Title: ampE (Protein AmpE), Escherichia coli

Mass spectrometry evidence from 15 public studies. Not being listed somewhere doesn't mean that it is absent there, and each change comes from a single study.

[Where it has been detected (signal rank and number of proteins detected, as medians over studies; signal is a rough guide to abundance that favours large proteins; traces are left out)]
* cultured cells (Escherichia coli with Escherichia phage hildybeyeler) | #1200 of 2400 (1 study)
* cultured cells | #1400 of 2200 (11 studies, middle half 1100 to 1600)

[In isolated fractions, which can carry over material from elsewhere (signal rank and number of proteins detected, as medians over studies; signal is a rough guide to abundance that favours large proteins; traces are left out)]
* cultured cells, membrane vesicles, gradient fraction 4 | #530 of 2000 (1 study)

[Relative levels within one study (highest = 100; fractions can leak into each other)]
* fractions of cultured cells: membrane vesicles, gradient fraction 4 100, membrane vesicles, gradient fraction 3 74, membrane vesicles, gradient fraction 5 71, membranes 46, down to membrane vesicles 16
* fractions of cultured cells: Tris/Triton X-100-soluble fraction 100, Tris/SDS-soluble fraction 43

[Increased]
* evolved K4Me1 vs K4e parental strain, during mevalonate production, in engineered formatotrophic Escherichia coli K4 strains carrying the mevalonate pathway plasmid: 2.5x (n=4)
* evolved K4Me2 vs K4e parental strain, during mevalonate production, in engineered formatotrophic Escherichia coli K4 strains carrying the mevalonate pathway plasmid: 2.5x (n=4)
* tolC ybjP double deletion vs wild type, stationary phase, in Escherichia coli BW25113 cells grown in Mueller Hinton broth, stationary phase: 1.6x (n=3)

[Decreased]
* hfq deletion vs wild type, in Escherichia coli K-12 MG1655 cells grown in Gutnick minimal medium and nitrogen-starved for 24 h: 1.4x (n=3)

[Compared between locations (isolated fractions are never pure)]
* Tris/Triton X-100-soluble fraction vs Tris-soluble fraction, in Escherichia coli K-12 MG1655 cells grown in LB to early stationary phase: quantified only in Triton-soluble (n=3)
* Tris/SDS-soluble fraction vs Tris-soluble fraction, in Escherichia coli K-12 MG1655 cells grown in LB to early stationary phase: quantified only in SDS-soluble (n=3)